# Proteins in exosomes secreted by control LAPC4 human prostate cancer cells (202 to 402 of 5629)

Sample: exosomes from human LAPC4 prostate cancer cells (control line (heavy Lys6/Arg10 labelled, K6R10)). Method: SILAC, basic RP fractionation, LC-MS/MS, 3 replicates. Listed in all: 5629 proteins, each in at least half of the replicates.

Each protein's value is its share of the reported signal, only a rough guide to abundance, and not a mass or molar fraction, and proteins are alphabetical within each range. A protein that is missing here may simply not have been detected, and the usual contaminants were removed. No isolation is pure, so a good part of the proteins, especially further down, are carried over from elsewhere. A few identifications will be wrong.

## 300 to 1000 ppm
* ABCF1 (ATP-binding cassette sub-family F member 1); annotated in: cytoplasm and nucleus
* ACAT1 (Acetyl-CoA acetyltransferase, mitochondrial); annotated in: mitochondrion
* ACLY (ATP-citrate synthase); annotated in: cytoplasm and cytosol
* ACO2 (Aconitate hydratase, mitochondrial); annotated in: mitochondrion
* AGRN (Agrin); annotated in: secreted and extracellular space
* AKAP12 (A-kinase anchor protein 12); annotated in: cytoplasm and cell cortex
* ALDH2 (Aldehyde dehydrogenase, mitochondrial); annotated in: mitochondrion
* ALDH7A1 (Alpha-aminoadipic semialdehyde dehydrogenase); annotated in: cytoplasm and cytosol
* ANXA7 (Annexin A7)
* AP1B1 (AP-1 complex subunit beta-1); annotated in: Golgi and cytoplasmic vesicle
* AP2A2 (AP-2 complex subunit alpha-2); annotated in: cell membrane and membrane
* APRT (Adenine phosphoribosyltransferase); annotated in: cytoplasm
* ATAD3A (ATPase family AAA domain-containing protein 3A); annotated in: mitochondrion
* ATIC (Bifunctional purine biosynthesis protein ATIC); annotated in: cytoplasm and cytosol
* ATP1B1 (Sodium/potassium-transporting ATPase subunit beta-1); annotated in: cell membrane and apical cell membrane
* ATP2A2 (Sarcoplasmic/endoplasmic reticulum calcium ATPase 2); annotated in: endoplasmic reticulum and sarcoplasmic reticulum membrane
* BANF1 (Barrier-to-autointegration factor); annotated in: nucleus and chromosome
* CAND1 (Cullin-associated NEDD8-dissociated protein 1); annotated in: cytoplasm and nucleus
* CASK (Peripheral plasma membrane protein CASK); annotated in: nucleus and cytoplasm
* CCDC90B (Coiled-coil domain-containing protein 90B, mitochondrial); annotated in: mitochondrion
* CCT3 (T-complex protein 1 subunit gamma); annotated in: cytoplasm
* CCT5 (T-complex protein 1 subunit epsilon); annotated in: cytoplasm and cytoskeleton
* CCT6A (T-complex protein 1 subunit zeta); annotated in: cytoplasm
* CCT8 (T-complex protein 1 subunit theta); annotated in: cytoplasm and cytoskeleton
* CD276 (CD276 antigen); annotated in: membrane
* CD55 (Complement decay-accelerating factor); annotated in: cell membrane and secreted
* CDC42 (Cell division control protein 42 homolog); annotated in: cell membrane and cytoplasm
* CHMP4B (Charged multivesicular body protein 4b); annotated in: cytoplasm and cytosol
* CLTA (Clathrin light chain A); annotated in: cytoplasmic vesicle membrane and membrane
* CLU (Clusterin); annotated in: secreted and cytoplasm
* COL4A2 (Collagen alpha-2(IV) chain); annotated in: secreted and extracellular space
* CSNK2B (Casein kinase II subunit beta); annotated in: nucleus
* CTNNB1 (Catenin beta-1); annotated in: cytoplasm and nucleus
* CTPS1 (CTP synthase 1); annotated in: cytoplasm and cytosol
* CYB5R3 (NADH-cytochrome b5 reductase 3); annotated in: endoplasmic reticulum and mitochondrion
* CYFIP2 (Cytoplasmic FMR1-interacting protein 2); annotated in: cytoplasm and nucleus
* DDAH1 (N(G),N(G)-dimethylarginine dimethylaminohydrolase 1)
* DDOST (Dolichyl-diphosphooligosaccharide--protein glycosyltransferase 48 kDa subunit); annotated in: endoplasmic reticulum
* DDX39B (Spliceosome RNA helicase DDX39B); annotated in: nucleus and cytoplasm
* DDX3X/DDX3Y (ATP-dependent RNA helicase DDX3X); annotated in: cell membrane and nucleus
* DHFR (Dihydrofolate reductase); annotated in: mitochondrion and cytoplasm
* DHX15 (ATP-dependent RNA helicase DHX15); annotated in: nucleus and nucleolus
* DHX9 (ATP-dependent RNA helicase A); annotated in: nucleus and nucleoplasm
* DLG1 (Disks large homolog 1); annotated in: cell membrane and basolateral cell membrane
* DNAJA1 (DnaJ homolog subfamily A member 1); annotated in: membrane and cytoplasm
* DNAJA2 (DnaJ homolog subfamily A member 2); annotated in: membrane
* DNM2 (Dynamin-2); annotated in: cytoplasm and cytoskeleton
* ECHS1 (Enoyl-CoA hydratase, mitochondrial); annotated in: mitochondrion
* EGFR (Epidermal growth factor receptor); annotated in: cell membrane and endoplasmic reticulum
* EHD1 (EH domain-containing protein 1); annotated in: recycling endosome membrane and early endosome membrane
* EIF4A3 (Eukaryotic initiation factor 4A-III); annotated in: nucleus and cytoplasm
* EMILIN2 (EMILIN-2); annotated in: secreted and extracellular space
* ENPP1 (Ectonucleotide pyrophosphatase/phosphodiesterase family member 1); annotated in: cell membrane and basolateral cell membrane
* EPPK1 (Epiplakin); annotated in: cytoplasm and cytoskeleton
* EPRS1 (Bifunctional glutamate/proline--tRNA ligase); annotated in: cytoplasm and cytosol
* ETFA (Electron transfer flavoprotein subunit alpha, mitochondrial); annotated in: mitochondrion
* ETFB (Electron transfer flavoprotein subunit beta); annotated in: mitochondrion
* F11R (Junctional adhesion molecule A); annotated in: cell junction and tight junction
* FHL1 (Four and a half LIM domains protein 1); annotated in: cytoplasm and nucleus
* FKBP4 (Peptidyl-prolyl cis-trans isomerase FKBP4); annotated in: cytoplasm and cytosol
* FLOT2 (Flotillin-2); annotated in: cell membrane and membrane
* GART (Trifunctional purine biosynthetic protein adenosine-3)
* GDI2 (Rab GDP dissociation inhibitor beta); annotated in: cytoplasm and membrane
* GLO1 (Lactoylglutathione lyase)
* GLUD1/GLUD2 (Glutamate dehydrogenase 1, mitochondrial); annotated in: mitochondrion and endoplasmic reticulum
* GNG12 (Guanine nucleotide-binding protein G(I)/G(S)/G(O) subunit gamma-12); annotated in: cell membrane
* GNG5 (Guanine nucleotide-binding protein G(I)/G(S)/G(O) subunit gamma-5); annotated in: cell membrane
* GPC4 (Glypican-4); annotated in: cell membrane and secreted
* GPI (Glucose-6-phosphate isomerase); annotated in: cytoplasm and secreted
* H2BC14/H2BC15/H2BC9/… (Histone H2B type 1-M); annotated in: nucleus and chromosome
* HADHB (Trifunctional enzyme subunit beta, mitochondrial); annotated in: mitochondrion and endoplasmic reticulum
* HLA-A (HLA class I histocompatibility antigen, A alpha chain); annotated in: cell membrane and endoplasmic reticulum
* HMGCS1 (Hydroxymethylglutaryl-CoA synthase, cytoplasmic); annotated in: cytoplasm
* HNRNPA1/HNRNPA1L2 (Heterogeneous nuclear ribonucleoprotein A1); annotated in: nucleus and cytoplasm
* HNRNPA2B1 (Heterogeneous nuclear ribonucleoproteins A2/B1); annotated in: nucleus and nucleoplasm
* HNRNPC (Heterogeneous nuclear ribonucleoproteins C1/C2); annotated in: nucleus
* HNRNPH1 (Heterogeneous nuclear ribonucleoprotein H); annotated in: nucleus and nucleoplasm
* HNRNPK (Heterogeneous nuclear ribonucleoprotein K); annotated in: cytoplasm and nucleus
* HNRNPM (Heterogeneous nuclear ribonucleoprotein M); annotated in: nucleus and nucleolus
* HRAS (GTPase HRas); annotated in: cell membrane and Golgi
* HSD17B10 (3-hydroxyacyl-CoA dehydrogenase type-2); annotated in: mitochondrion
* HSD17B4 (Peroxisomal multifunctional enzyme type 2); annotated in: peroxisome
* HSPA4 (Heat shock 70 kDa protein 4); annotated in: cytoplasm
* HSPB1 (Heat shock protein beta-1); annotated in: cytoplasm and nucleus
* HSPE1 (10 kDa heat shock protein, mitochondrial); annotated in: mitochondrion
* IARS1 (Isoleucine--tRNA ligase, cytoplasmic); annotated in: cytoplasm and cytosol
* IDH2 (Isocitrate dehydrogenase [NADP], mitochondrial); annotated in: mitochondrion
* IGF2R (Cation-independent mannose-6-phosphate receptor); annotated in: Golgi and endosome membrane
* IGSF3 (Immunoglobulin superfamily member 3); annotated in: membrane
* IST1 (IST1 homolog); annotated in: cytoplasmic vesicle and cytoplasm
* ITGA1 (Integrin alpha-1); annotated in: membrane
* ITGA4 (Integrin alpha-4); annotated in: membrane
* ITGB3 (Integrin beta-3); annotated in: cell membrane and cell projection
* KRT8 (Keratin, type II cytoskeletal 8); annotated in: cytoplasm and nucleus
* LAMA5 (Laminin subunit alpha-5); annotated in: secreted and extracellular space
* LAMC1 (Laminin subunit gamma-1); annotated in: secreted and extracellular space
* LETM1 (Mitochondrial proton/calcium exchanger protein); annotated in: mitochondrion
* LIN7C (Protein lin-7 homolog C); annotated in: cell membrane and basolateral cell membrane
* LMAN1 (Protein ERGIC-53); annotated in: endoplasmic reticulum and Golgi
* MACROH2A1 (Core histone macro-H2A.1); annotated in: nucleus and chromosome
* MAP4K4 (Mitogen-activated protein kinase kinase kinase kinase 4); annotated in: cytoplasm
* MCM3 (DNA replication licensing factor MCM3); annotated in: nucleus and chromosome
* MDK (Midkine); annotated in: secreted
* MIF (Macrophage migration inhibitory factor); annotated in: secreted and cytoplasm
* MPZL1 (Myelin protein zero-like protein 1); annotated in: membrane
* MVB12B (Multivesicular body subunit 12B); annotated in: endosome and late endosome membrane
* MYH10 (Myosin-10); annotated in: cell projection and lamellipodium
* MYL6 (Myosin light polypeptide 6)
* MYO10 (Unconventional myosin-X); annotated in: cytoplasm and cytosol
* MYO1B (Unconventional myosin-Ib)
* MYO1C (Unconventional myosin-Ic); annotated in: cytoplasm and nucleus
* NCAM1 (Neural cell adhesion molecule 1); annotated in: cell membrane and secreted
* NCKAP1 (Nck-associated protein 1); annotated in: cell membrane and cell projection
* NCL (Nucleolin); annotated in: nucleus and nucleolus
* NEDD4L (E3 ubiquitin-protein ligase NEDD4-like); annotated in: cytoplasm and Golgi
* NONO (Non-POU domain-containing octamer-binding protein); annotated in: nucleus and nucleolus
* NPEPPS (Puromycin-sensitive aminopeptidase); annotated in: cytoplasm and cytosol
* NPM1 (Nucleophosmin); annotated in: nucleus and nucleolus
* PACSIN2 (Protein kinase C and casein kinase substrate in neurons protein 2); annotated in: cytoplasm and cytoskeleton
* PACSIN3 (Protein kinase C and casein kinase substrate in neurons protein 3); annotated in: cytoplasm and cell membrane
* PAICS (Bifunctional phosphoribosylaminoimidazole carboxylase/phosphoribosylaminoimidazole succinocarboxamide synthetase)
* PALS2 (Protein PALS2); annotated in: membrane
* PARK7 (Parkinson disease protein 7); annotated in: cell membrane and cytoplasm
* PCBP1 (Poly(rC)-binding protein 1); annotated in: nucleus and cytoplasm
* PDHA1 (Pyruvate dehydrogenase E1 component subunit alpha, somatic form, mitochondrial); annotated in: mitochondrion
* PDIA6 (Protein disulfide-isomerase A6); annotated in: endoplasmic reticulum and cell membrane
* PFKP (ATP-dependent 6-phosphofructokinase, platelet type); annotated in: cytoplasm
* PFN1 (Profilin-1); annotated in: cytoplasm and cytoskeleton
* PGAM1 (Phosphoglycerate mutase 1)
* PI4KA (Phosphatidylinositol 4-kinase alpha); annotated in: cytoplasm and cell membrane
* PPP1CA (Serine/threonine-protein phosphatase PP1-alpha catalytic subunit); annotated in: cytoplasm and nucleus
* PRDX2 (Peroxiredoxin-2); annotated in: cytoplasm
* PRDX3 (Thioredoxin-dependent peroxide reductase, mitochondrial); annotated in: mitochondrion and cytoplasm
* PRDX6 (Peroxiredoxin-6); annotated in: cytoplasm and lysosome
* PRPF8 (Pre-mRNA-processing-splicing factor 8); annotated in: nucleus
* PSMD11 (26S proteasome non-ATPase regulatory subunit 11); annotated in: nucleus and cytoplasm
* PSMD3 (26S proteasome non-ATPase regulatory subunit 3)
* PTGES3 (Prostaglandin E synthase 3); annotated in: cytoplasm
* PTK7 (Inactive tyrosine-protein kinase 7); annotated in: membrane and cell junction
* PTPRF (Receptor-type tyrosine-protein phosphatase F); annotated in: membrane
* PXDN (Peroxidasin homolog); annotated in: secreted and extracellular space
* RAB10 (Ras-related protein Rab-10); annotated in: cytoplasmic vesicle membrane and Golgi
* RAB11B/RAB11A (Ras-related protein Rab-11B); annotated in: recycling endosome membrane and cytoplasmic vesicle
* RAB14 (Ras-related protein Rab-14); annotated in: recycling endosome and early endosome membrane
* RAB5C (Ras-related protein Rab-5C); annotated in: cell membrane and early endosome membrane
* RAB6A (Ras-related protein Rab-6A); annotated in: Golgi and cytoplasmic vesicle
* RAB7A (Ras-related protein Rab-7a); annotated in: cytoplasmic vesicle and phagosome membrane
* RAD50 (DNA repair protein RAD50); annotated in: nucleus and chromosome
* RALA (Ras-related protein Ral-A); annotated in: cell membrane and cleavage furrow
* RCN1 (Reticulocalbin-1); annotated in: endoplasmic reticulum
* RDX (Radixin); annotated in: cell membrane and cytoplasm
* RHOG (Rho-related GTP-binding protein RhoG); annotated in: cell membrane
* RPL10 (Large ribosomal subunit protein uL16); annotated in: cytoplasm
* RPL13 (Large ribosomal subunit protein eL13); annotated in: cytoplasm
* RPL14 (Large ribosomal subunit protein eL14); annotated in: cytoplasm
* RPL18A (Large ribosomal subunit protein eL20); annotated in: cytoplasm
* RPL4 (Large ribosomal subunit protein uL4); annotated in: cytoplasm
* RPL5 (Large ribosomal subunit protein uL18); annotated in: cytoplasm and nucleus
* RPL6 (Large ribosomal subunit protein eL6); annotated in: cytoplasm and cytosol
* RPL7 (Large ribosomal subunit protein uL30); annotated in: cytoplasm
* RPL7A (Large ribosomal subunit protein eL8); annotated in: cytoplasm
* RPLP0/RPLP0P6 (Large ribosomal subunit protein uL10); annotated in: nucleus and cytoplasm
* RPS11 (Small ribosomal subunit protein uS17); annotated in: cytoplasm and nucleus
* RPS16 (Small ribosomal subunit protein uS9); annotated in: cytoplasm and nucleus
* RPS4X (Small ribosomal subunit protein eS4, X isoform); annotated in: cytoplasm and nucleus
* RPS6 (Small ribosomal subunit protein eS6); annotated in: cytoplasm and nucleus
* RUVBL1 (RuvB-like 1); annotated in: nucleus and nucleoplasm
* RUVBL2 (RuvB-like 2); annotated in: nucleus and nucleoplasm
* SCRIB (Protein scribble homolog); annotated in: cell membrane and cell junction
* SDHA (Succinate dehydrogenase [ubiquinone] flavoprotein subunit, mitochondrial); annotated in: mitochondrion
* SFN (14-3-3 protein sigma); annotated in: cytoplasm and nucleus
* SFRP1 (Secreted frizzled-related protein 1); annotated in: secreted
* SFXN1 (Sideroflexin-1); annotated in: mitochondrion
* SLC1A4 (Neutral amino acid transporter A); annotated in: membrane and melanosome
* SLC25A11 (Mitochondrial 2-oxoglutarate/malate carrier protein); annotated in: mitochondrion
* SLC25A24 (Mitochondrial adenyl nucleotide antiporter SLC25A24); annotated in: mitochondrion
* SLC25A3 (Solute carrier family 25 member 3); annotated in: mitochondrion
* SLC25A5 (ADP/ATP translocase 2); annotated in: mitochondrion and membrane
* SLC44A1 (Choline transporter-like protein 1); annotated in: cell membrane and mitochondrion
* SNRNP200 (U5 small nuclear ribonucleoprotein 200 kDa helicase); annotated in: nucleus
* SRSF1 (Serine/arginine-rich splicing factor 1); annotated in: cytoplasm and nucleus
* STOM (Stomatin); annotated in: cell membrane and cytoplasm
* STOML2 (Stomatin-like protein 2, mitochondrial); annotated in: cell membrane and mitochondrion
* TMED10 (Transmembrane emp24 domain-containing protein 10); annotated in: endoplasmic reticulum and Golgi
* TOP1 (DNA topoisomerase 1); annotated in: nucleus and nucleolus
* TPM4 (Tropomyosin alpha-4 chain); annotated in: cytoplasm and cytoskeleton
* TRIM28 (Transcription intermediary factor 1-beta); annotated in: nucleus
* TRMT112 (Multifunctional methyltransferase subunit TRM112-like protein); annotated in: nucleus and nucleoplasm
* TTYH3 (Protein tweety homolog 3); annotated in: cell membrane
* TUBA1C (Tubulin alpha-1C chain); annotated in: cytoplasm and cytoskeleton
* UPF1 (Regulator of nonsense transcripts 1); annotated in: cytoplasm and p-body
* UQCRC1 (Cytochrome b-c1 complex subunit 1, mitochondrial); annotated in: mitochondrion
* VDAC3 (Non-selective voltage-gated ion channel VDAC3); annotated in: mitochondrion and membrane
* VPS37B (Vacuolar protein sorting-associated protein 37B); annotated in: late endosome membrane
* WDR1 (WD repeat-containing protein 1); annotated in: cytoplasm and cytoskeleton
* XRCC5 (X-ray repair cross-complementing protein 5); annotated in: nucleus and nucleolus
* YARS1 (Tyrosine--tRNA ligase, cytoplasmic); annotated in: cytoplasm and nucleus
* YES1 (Tyrosine-protein kinase Yes); annotated in: cell membrane and cytoplasm
* YWHAB (14-3-3 protein beta/alpha); annotated in: cytoplasm and melanosome
* YWHAG (14-3-3 protein gamma); annotated in: cytoplasm and cytosol
* ZDHHC5 (Palmitoyltransferase ZDHHC5); annotated in: cell membrane and synapse